# ADCK5 Uncharacterized aarF domain-containing protein kinase 5 in Homo sapiens

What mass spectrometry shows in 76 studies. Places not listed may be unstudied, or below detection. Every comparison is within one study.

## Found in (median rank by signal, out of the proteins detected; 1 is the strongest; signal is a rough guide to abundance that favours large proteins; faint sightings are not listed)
- SW1463 cells; no. 2000 of 8600 (1 study)
- sperm; no. 2000 of 5000 (4 studies, 1400 to 2700)
- jejunal enterocytes; no. 2500 of 6200 (1 study)
- A549 cells (Homo sapiens with Influenza A virus); no. 3400 of 8800 (2 studies, 3000 to 3700)
- MCF7 and T47D cells; no. 3300 of 7400 (1 study)
- D283 Med cells; no. 3900 of 9600 (1 study)
- adrenal gland; no. 3500 of 6900 (2 studies, 2800 to 4100)
- Huh7 cells; no. 3900 of 8600 (2 studies, 3600 to 4200)
- CD4+ T cells; no. 3700 of 7700 (1 study)
- hepatocytes; no. 3100 of 5100 (3 studies, 2800 to 3200)
- craniopharyngioma; no. 3200 of 5300 (1 study)
- heart left ventricle; no. 3700 of 6800 (2 studies, 2400 to 4900)
- heart; no. 3000 of 4400 (1 study)
- colon organoids; no. 3900 of 6800 (1 study)
- kidney; no. 3800 of 6400 (1 study)
- iPSC-derived macrophages; no. 4700 of 9100 (1 study)
- left ventricle; no. 4100 of 6700 (2 studies, 3300 to 4900)
- NCI-H660 cells; no. 4900 of 9500 (1 study)
- liver; no. 4100 of 6600 (2 studies, 2900 to 5400)
- jejunal mucosa; no. 4100 of 6400 (1 study)
- myocardium; no. 4000 of 6000 (1 study)
- breast tumor; no. 4300 of 6700 (1 study)
- skin tumor; no. 4200 of 6500 (1 study)
- patient-derived tumoroids; no. 4400 of 6600 (1 study)
- PEO1 cells; no. 4400 of 6300 (1 study)
- N/TERT-1 keratinocytes; no. 4700 of 6900 (1 study)
- MDA-MB-468 cells; no. 5800 of 11000 (1 study)
- U2OS cells; no. 5500 of 9300 (2 studies, 4900 to 6100)
- OVCAR-3 cells; no. 5300 of 8700 (2 studies, 4600 to 6000)
- MCF7 cells; no. 5200 of 8300 (5 studies, 1100 to 5600)
- TT cells; no. 5500 of 8100 (1 study)
- prefrontal cortex; no. 5700 of 8500 (1 study)
- MIA PaCa-2 cells; no. 5700 of 8600 (1 study)
- MAST109 cells; no. 5900 of 8700 (1 study)
- MDA-MB-231 cells; no. 6200 of 9400 (1 study)
- PC-3 cells; no. 6200 of 9000 (1 study)
- SK-MEL-28 cells; no. 7000 of 11000 (1 study)

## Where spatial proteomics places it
- mitochondrion (UniProt gives membrane); U2OS cells, NCI-H1568 cells, NCI-H2009 cells, NCI-H727 cells, iNeurons, A549 cells
- mitochondrial membrane (UniProt gives membrane); HCC827 cells, MCF7 cells, U251 cells

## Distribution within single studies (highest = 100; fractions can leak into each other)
- HCC1937 cells 100, HCC1569 cells 67, MCF7 cells 64, LCC2 cells 53, down to BT-549 cells 36
- HCC1419 cells 100, HCC1143 cells 95, MCF7 cells 79, T47D cells 58, down to CAL-51 cells 43
- Kasumi-10 cells 100, 697 cells 87, NALM-16 cells 75, COG-LL-402h cells 67, down to A3 cells 28

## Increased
- TGS1 knockdown vs control shRNA [human acute myeloid leukaemia cells]: 1.6-fold (n=3)
- cortical organoids (BrainPhys medium) vs undifferentiated iPSCs [10-week cortical organoids differentiated from human induced pluripotent stem cells vs human induced pluripotent stem cells (UCLiOO017-A-1 line)]: quantified only in BrainPhys organoid (n=3)
- invasive carcinoma vs FOXJ1-negative epithelium [laser-microdissected epithelial cells from human fallopian tube lesions and high-grade serous carcinoma]: 1.8-fold (n=6)
- auxin-induced UPF1 depletion (15 h) vs DMSO [human HCT116 cells with auxin-inducible degron-tagged UPF1]: 1.8-fold (n=5)
- Torin2 (24 h) vs DMSO [human HMC3 microglial cells]: 2-fold (n=3)
- RSL3 vs vehicle (DMSO) [human HT-1080 fibrosarcoma cells]: 1.5-fold (n=3)
- PHD2 and GSTP1 double knockout vs control [human HT29 colorectal cancer cells]: 2-fold (n=3)
- induced hepatocytes vs iPSCs, both control [induced hepatocytes differentiated from human iPSCs in culture vs human induced pluripotent stem cells]: quantified only in iHep control (n=5)
- day 2 vs day 0 of neuronal differentiation [H9 human embryonic stem cells differentiating into induced neurons by NGN2 induction]: 1.9-fold (n=2)
- day 4 vs day 0 of neuronal differentiation [H9 human embryonic stem cells differentiating into induced neurons by NGN2 induction]: 2.2-fold (n=2)
- day 6 vs day 0 of neuronal differentiation [H9 human embryonic stem cells differentiating into induced neurons by NGN2 induction]: 2.6-fold (n=2)
- day 8 vs day 0 of neuronal differentiation [H9 human embryonic stem cells differentiating into induced neurons by NGN2 induction]: 3.2-fold (n=2); this study has 2 more such comparisons
- day 60 vs day 5 of maturation, wild type [human iPSC-derived cardiomyocytes]: quantified only in WT day 60 flat (n=3)
- apical-out suspension culture vs Matrigel culture, both in differentiation medium for 6 days [human jejunal enteroids derived from adult stem cells]: 2.4-fold (n=4)
- hepatocellular carcinoma vs intrahepatic cholangiocarcinoma on normal liver [fresh-frozen tumour tissue from patients with liver or bile duct cancers]: 2.2-fold (n=6)
- hepatocellular carcinoma tumor vs adjacent non-tumorous liver [immune cell-depleted cell pellets (tumor, hepatocyte and stromal cells) from liver tissue of patients with hepatocellular carcinoma]: 2.8-fold (n=29)
- LNCaP prostate cancer cells vs benign RWPE-1 cells, both in MEM [human LNCaP prostate cancer cells vs human RWPE-1 benign prostate epithelial cells]: 1.6-fold (n=3)
- compound T (48 h) vs DMSO [human LNCaP cells]: 1.7-fold (n=3)
- 500 nM brequinar (7 days) vs DMSO [human PaTu-8902 pancreatic cancer cells]: 1.3-fold (n=3)
- 5 uM brequinar (24 h) vs DMSO [human PaTu-8988T pancreatic cancer cells]: 1.5-fold (n=3)
- PC3 prostate cancer cells vs benign RWPE-1 cells, both in MEM [human PC3 prostate cancer cells vs human RWPE-1 benign prostate epithelial cells]: 1.5-fold (n=3)
- differentiation for 10 days vs undifferentiated, wild type [human SH-SY5Y neuroblastoma cells]: 3-fold (n=3)

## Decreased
- triple-negative breast tumor vs matched adjacent non-tumor tissue [surgically resected breast tissue from patients with triple-negative breast cancer]: 1.6-fold (n=9)
- tamoxifen-resistant (TAMR) vs parental, both serum-starved and unstimulated [human MCF7 breast cancer cells]: 1.6-fold (n=3)
- JNJ-64619178 plus indisulam (96 h) vs DMSO [human PSN1 pancreatic cancer cells]: 1.7-fold (n=8)
- 12 h after enzymatic dissociation vs undissociated monolayer [human induced pluripotent stem cell-derived retinal pigment epithelium monolayers]: 2-fold (n=3)

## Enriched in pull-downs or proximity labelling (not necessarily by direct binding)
- AFG3L2 E408Q-His pull-down vs cells without His-tagged bait [anti-His pull-downs from human HEK293T Flp-In T-REx cells after DSP cross-linking and digitonin lysis]: quantified only in AFG3L2 E408Q bait (n=4)

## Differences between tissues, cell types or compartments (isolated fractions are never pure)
- hepatic stellate cells vs hepatocytes [Homo sapiens]: quantified only in Hepatocytes (n=3)
- liver sinusoidal endothelial cells vs hepatocytes [Homo sapiens]: quantified only in Hepatocytes (n=3)